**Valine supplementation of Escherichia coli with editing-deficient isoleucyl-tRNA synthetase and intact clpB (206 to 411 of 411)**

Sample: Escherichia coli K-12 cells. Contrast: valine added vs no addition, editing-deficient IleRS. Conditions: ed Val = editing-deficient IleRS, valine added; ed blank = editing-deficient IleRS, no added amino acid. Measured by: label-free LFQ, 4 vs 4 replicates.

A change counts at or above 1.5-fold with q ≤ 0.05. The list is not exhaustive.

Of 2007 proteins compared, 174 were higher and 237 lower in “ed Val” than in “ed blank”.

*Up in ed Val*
- Protein tas (tas)	1.8-fold
- Trehalose-6-phosphate synthase (otsA)	1.8-fold
- Protein YciN (yciN)	1.8-fold
- Probable multidrug ABC transporter ATP-binding protein YbhF (ybhF)	1.8-fold
- Putative monooxygenase YdhR (ydhR)	1.8-fold
- UPF0482 protein YnfB (ynfB)	1.7-fold
- RNA-binding protein Hfq (hfq)	1.7-fold
- Serine transporter SdaC (sdaC)	1.7-fold
- Cell division protein ZapB (zapB)	1.7-fold
- Uncharacterized protein YhhM (yhhM)	1.7-fold
- Uncharacterized protein YahO (yahO)	1.7-fold
- Trehalose-6-phosphate phosphatase (otsB)	1.7-fold
- Mannosyl-3-phosphoglycerate phosphatase (yedP)	1.7-fold
- Intermembrane phospholipid transport system binding protein MlaC (mlaC)	1.7-fold
- Uncharacterized lipoprotein YceB (yceB)	1.7-fold
- Osmotically-inducible protein Y (osmY)	1.7-fold
- Sigma factor-binding protein Crl (crl)	1.7-fold
- Prophage repressor CohE (cohE)	1.7-fold
- Lipoyl synthase (lipA)	1.7-fold
- Molybdopterin-synthase adenylyltransferase (moeB)	1.7-fold
- Uncharacterized lipoprotein YbaY (ybaY)	1.7-fold
- Fructose-bisphosphate aldolase class 1 (fbaB)	1.7-fold
- L-serine dehydratase 1 (sdaA)	1.7-fold
- Agmatinase (speB)	1.7-fold
- Uncharacterized protein YodD (yodD)	1.7-fold
- Long-chain-fatty-acid--CoA ligase (fadD)	1.7-fold
- 2Fe-2S ferredoxin (fdx)	1.7-fold
- Cytidine deaminase (cdd)	1.7-fold
- Antitoxin RelB (relB)	1.7-fold
- Fumarate reductase flavoprotein subunit (frdA)	1.7-fold
- Thymidine phosphorylase (deoA)	1.7-fold
- N-acetylneuraminate epimerase (nanM)	1.7-fold
- 2-amino-3-ketobutyrate coenzyme A ligase (kbl)	1.7-fold
- Protein ElaA (elaA)	1.7-fold
- 3-isopropylmalate dehydrogenase (leuB)	1.6-fold
- Probable Fe(2+)-trafficking protein (yggX)	1.6-fold
- L-cystine-binding protein TcyJ (tcyJ)	1.6-fold
- Phage shock protein A (pspA)	1.6-fold
- Glycerophosphodiester phosphodiesterase, periplasmic (glpQ)	1.6-fold
- Putative ABC transporter arginine-binding protein 2 (artI)	1.6-fold
- UPF0231 protein YacL (yacL)	1.6-fold
- UPF0253 protein YaeP (yaeP)	1.6-fold
- Polyamine aminopropyltransferase (speE)	1.6-fold
- UPF0181 protein YoaH (yoaH)	1.6-fold
- Putrescine aminotransferase (patA)	1.6-fold
- Inner membrane protein YhjD (yhjD)	1.6-fold
- Oligopeptidase A (prlC)	1.6-fold
- Uncharacterized protein YdcH (ydcH)	1.6-fold
- Ribose import binding protein RbsB (rbsB)	1.6-fold
- DNA-binding transcriptional dual regulator OxyR (oxyR)	1.6-fold
- 6-phosphogluconate dehydrogenase, decarboxylating (gnd)	1.6-fold
- Inner membrane protein YccF (yccF)	1.6-fold
- Molybdopterin synthase sulfur carrier subunit (moaD)	1.6-fold
- Protein ElaB (elaB)	1.6-fold
- Chaperone protein HscA (hscA)	1.6-fold
- Glyceraldehyde-3-phosphate dehydrogenase A (gapA)	1.6-fold
- Integration host factor subunit beta (ihfB)	1.6-fold
- Oxalyl-CoA decarboxylase (oxc)	1.6-fold
- Phage shock protein B (pspB)	1.6-fold
- Acylphosphatase (yccX)	1.6-fold
- Cell division protein FtsB (ftsB)	1.6-fold
- Protein GlcG (glcG)	1.5-fold
- Uridine phosphorylase (udp)	1.5-fold
- Transcriptional repressor NrdR (nrdR)	1.5-fold
- Dye-decolorizing peroxidase YfeX (yfeX)	1.5-fold
- Acetylornithine deacetylase (argE)	1.5-fold
- UPF0114 protein YqhA (yqhA)	1.5-fold
- Protease HtpX (htpX)	1.5-fold
- Phosphodiesterase YfcE (yfcE)	1.5-fold
- Isocitrate lyase (aceA)	1.5-fold
- Co-chaperone protein HscB (hscB)	1.5-fold
- Fe/S biogenesis protein NfuA (nfuA)	1.5-fold
- Translation initiation factor IF-3 (infC)	1.5-fold
- UTP--glucose-1-phosphate uridylyltransferase (galU)	1.5-fold
- Asparagine synthetase B [glutamine-hydrolyzing] (asnB)	1.5-fold
- Malate synthase A (aceB)	1.5-fold
- Acetylglutamate kinase (argB)	1.5-fold
- Phosphocarrier protein HPr (ptsH)	1.5-fold
- Outer membrane protein A (ompA)	1.5-fold
- G/U mismatch-specific DNA glycosylase (mug)	1.5-fold
- Inner membrane lipoprotein DcrB (dcrB)	1.5-fold
- Oligopeptide transport system permease protein OppC (oppC)	1.5-fold
- Glutaredoxin 2 (grxB)	1.5-fold
- Acetate kinase (ackA)	1.5-fold
- Iron-sulfur cluster carrier protein (mrp)	1.5-fold
- Metalloprotease LoiP (loiP)	1.5-fold

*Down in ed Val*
- Uncharacterized protein YciH (yciH)	2-fold
- sn-glycerol-3-phosphate import ATP-binding protein UgpC (ugpC)	1.9-fold
- Bifunctional ligase/repressor BirA (birA)	1.9-fold
- UDP-N-acetyl-D-mannosamine dehydrogenase (wecC)	1.9-fold
- Bifunctional protein Aas (aas)	1.9-fold
- Succinate--CoA ligase [ADP-forming] subunit alpha (sucD)	1.9-fold
- Endo-type membrane-bound lytic murein transglycosylase A (emtA)	1.9-fold
- Penicillin-insensitive murein endopeptidase (mepA)	1.9-fold
- Cellulose biosynthesis protein BcsG (bcsG)	1.9-fold
- Fe(2+) transporter FeoB (feoB)	1.9-fold
- PTS system galactitol-specific EIIC component (gatC)	1.9-fold
- Uncharacterized protein YcgB (ycgB)	1.9-fold
- 5'/3'-nucleotidase SurE (surE)	1.9-fold
- 1,6-anhydro-N-acetylmuramyl-L-alanine amidase AmpD (ampD)	1.9-fold
- Succinate--CoA ligase [ADP-forming] subunit beta (sucC)	1.9-fold
- Sensor protein EvgS (evgS)	1.9-fold
- Phosphoglycerol transferase I (mdoB)	1.9-fold
- Uncharacterized transcriptional regulator YjhU (yjhU)	1.9-fold
- Ribulose-phosphate 3-epimerase (rpe)	1.9-fold
- Cation efflux system protein CusB (cusB)	1.9-fold
- HTH-type transcriptional regulator UidR (uidR)	1.8-fold
- Lipopolysaccharide core biosynthesis protein WaaS (waaS)	1.8-fold
- Uncharacterized protein YjjU (yjjU)	1.8-fold
- Beta-1,6-galactofuranosyltransferase WbbI (wbbI)	1.8-fold
- Acetolactate synthase isozyme 3 small subunit (ilvH)	1.8-fold
- Cysteine desulfuration protein SufE (sufE)	1.8-fold
- Acetolactate synthase isozyme 3 large subunit (ilvI)	1.8-fold
- Replicative DNA helicase DnaB (dnaB)	1.8-fold
- Uncharacterized protein YncE (yncE)	1.8-fold
- Deoxyguanosinetriphosphate triphosphohydrolase (dgt)	1.8-fold
- HTH-type transcriptional regulator RpiR (rpiR)	1.8-fold
- Dihydroorotate dehydrogenase (quinone) (pyrD)	1.8-fold
- Ornithine carbamoyltransferase subunit F (argF)	1.8-fold
- Guanosine-inosine kinase (gsk)	1.8-fold
- Ethanolamine ammonia-lyase large subunit (eutB)	1.8-fold
- Alcohol dehydrogenase, propanol-preferring (adhP)	1.8-fold
- Antitoxin HigA (higA)	1.8-fold
- N-acetylmuramoyl-L-alanine amidase AmiA (amiA)	1.8-fold
- tRNA-dihydrouridine synthase B (dusB)	1.8-fold
- Biotin sulfoxide reductase (bisC)	1.8-fold
- Ketol-acid reductoisomerase (NADP(+)) (ilvC)	1.8-fold
- Ethanolamine ammonia-lyase small subunit (eutC)	1.8-fold
- Glutamine--fructose-6-phosphate aminotransferase [isomerizing] (glmS)	1.8-fold
- Type I restriction enzyme EcoKI endonuclease subunit (hsdR)	1.8-fold
- Putative acyl-CoA dehydrogenase AidB (aidB)	1.8-fold
- Protease 2 (ptrB)	1.8-fold
- 2-succinyl-5-enolpyruvyl-6-hydroxy-3-cyclohexene-1-carboxylate synthase (menD)	1.7-fold
- Autonomous glycyl radical cofactor (grcA)	1.7-fold
- NAD(P) transhydrogenase subunit alpha (pntA)	1.7-fold
- Response regulator UvrY (uvrY)	1.7-fold
- Protein TonB (tonB)	1.7-fold
- Aldose sugar dehydrogenase YliI (yliI)	1.7-fold
- Putative lipopolysaccharide heptosyltransferase 4 (waaU)	1.7-fold
- dTDP-glucose 4,6-dehydratase 1 (rfbB)	1.7-fold
- Putative glycosyltransferase WbbK (wbbK)	1.7-fold
- Signal transduction histidine-protein kinase BarA (barA)	1.7-fold
- Low affinity potassium transport system protein Kup (kup)	1.7-fold
- Xaa-Pro aminopeptidase (pepP)	1.7-fold
- L-aspartate oxidase (nadB)	1.7-fold
- 4-hydroxy-tetrahydrodipicolinate reductase (dapB)	1.7-fold
- Tyrosine recombinase XerC (xerC)	1.7-fold
- Ribosome-associated ATPase (rbbA)	1.7-fold
- Methylglyoxal reductase DkgB (dkgB)	1.7-fold
- Transcriptional regulatory protein YpdB (ypdB)	1.7-fold
- Cation efflux system protein CusC (cusC)	1.7-fold
- HTH-type transcriptional regulator GgaR (ggaR)	1.7-fold
- Transcription antitermination protein RfaH (rfaH)	1.7-fold
- Putrescine export system ATP-binding protein SapD (sapD)	1.7-fold
- Ribonuclease D (rnd)	1.7-fold
- Lipid kinase YegS (yegS)	1.7-fold
- Aconitate hydratase B (acnB)	1.6-fold
- Uncharacterized GST-like protein YibF (yibF)	1.6-fold
- Pyridoxal phosphate phosphatase YbhA (ybhA)	1.6-fold
- Glutamate synthase [NADPH] large chain (gltB)	1.6-fold
- Iron-sulfur cluster assembly protein SufB (sufB)	1.6-fold
- Glutathione-regulated potassium-efflux system protein KefC (kefC)	1.6-fold
- Trk system potassium uptake protein TrkA (trkA)	1.6-fold
- Succinylornithine transaminase (astC)	1.6-fold
- Shikimate kinase 2 (aroL)	1.6-fold
- Lysine/arginine/ornithine-binding periplasmic protein (argT)	1.6-fold
- H(+)/Cl(-) exchange transporter ClcA (clcA)	1.6-fold
- Glucose-1-phosphate thymidylyltransferase 1 (rfbA)	1.6-fold
- Nitrate/nitrite response regulator protein NarP (narP)	1.6-fold
- Probable phospholipid transport protein YdbH (ydbH)	1.6-fold
- Aminodeoxychorismate synthase component 1 (pabB)	1.6-fold
- Inosine-5'-monophosphate dehydrogenase (guaB)	1.6-fold
- HTH-type transcriptional regulator GntR (gntR)	1.6-fold
- Type I restriction enzyme EcoKI specificity subunit (hsdS)	1.6-fold
- Dual-specificity RNA pseudouridine synthase RluF (rluF)	1.6-fold
- Quinoprotein glucose dehydrogenase (gcd)	1.6-fold
- Constitutive ornithine decarboxylase (speC)	1.6-fold
- Protein MalY (malY)	1.6-fold
- HTH-type transcriptional repressor RspR (rspR)	1.6-fold
- Uncharacterized metal-dependent hydrolase YjjV (yjjV)	1.6-fold
- Glutamate synthase [NADPH] small chain (gltD)	1.6-fold
- Ribonuclease G (rng)	1.6-fold
- Methionine aminopeptidase (map)	1.6-fold
- Nucleoid occlusion factor SlmA (slmA)	1.6-fold
- NADP-specific glutamate dehydrogenase (gdhA)	1.6-fold
- Iron-sulfur cluster assembly protein SufD (sufD)	1.6-fold
- Peptidase T (pepT)	1.6-fold
- Uncharacterized protein YacC (yacC)	1.6-fold
- Uncharacterized protein YbfE (ybfE)	1.5-fold
- Acetyl-coenzyme A synthetase (acs)	1.5-fold
- Ferric enterobactin-binding periplasmic protein FepB (fepB)	1.5-fold
- Lysine-sensitive aspartokinase 3 (lysC)	1.5-fold
- Holliday junction branch migration complex subunit RuvB (ruvB)	1.5-fold
- Catalase HPII (katE)	1.5-fold
- RNA polymerase sigma-54 factor (rpoN)	1.5-fold
- DNA protection during starvation protein (dps)	1.5-fold
- 2-oxoglutarate dehydrogenase E1 component (sucA)	1.5-fold
- Carbamoyl phosphate synthase large chain (carB)	1.5-fold
- Pantothenate kinase (coaA)	1.5-fold
- HTH-type transcriptional repressor CytR (cytR)	1.5-fold
- NAD(P) transhydrogenase subunit beta (pntB)	1.5-fold
- Intermembrane phospholipid transporter YhdP (yhdP)	1.5-fold
- GMP reductase (guaC)	1.5-fold
- Constitutive lysine decarboxylase (ldcC)	1.5-fold
- Single-stranded-DNA-specific exonuclease RecJ (recJ)	1.5-fold
- Peptidase E (pepE)	1.5-fold